BT_1757 – Fructokinase, Bacteroides thetaiotaomicron

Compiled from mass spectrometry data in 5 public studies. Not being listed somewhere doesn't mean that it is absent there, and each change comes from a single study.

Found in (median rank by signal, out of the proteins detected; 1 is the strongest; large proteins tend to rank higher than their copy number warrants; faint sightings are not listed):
cultured cells — #220 of 1900 (4 studies, 39 to 600)
cultured cells (Bacteroides thetaiotaomicron with Agathobacter rectalis) — #320 of 2000 (1 study)

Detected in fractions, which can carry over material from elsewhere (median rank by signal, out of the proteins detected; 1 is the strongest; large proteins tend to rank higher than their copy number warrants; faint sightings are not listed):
cultured cells, membranes — #400 of 3200 (1 study)

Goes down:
Bacteroides thetaiotaomicron VPI-5482 cultures in minimal medium | mucin vs glucose as sole carbon source | 2-fold (n=3)
Bacteroides thetaiotaomicron VPI-5482 cultures in minimal medium | yeast protein vs glucose as sole carbon source | 2.6-fold (n=3)
Bacteroides thetaiotaomicron grown anaerobically in mGAM medium | co-culture with Agathobacter rectalis vs mono-culture | 2.8-fold (n=4)
whole cells of Bacteroides thetaiotaomicron VPI-5482 | BT1221 (G6PDH) deletion vs wild type | 2.3-fold (n=6)
whole cells of Bacteroides thetaiotaomicron VPI-5482 | rokA (glucokinase) deletion vs wild type | 1.7-fold (n=5)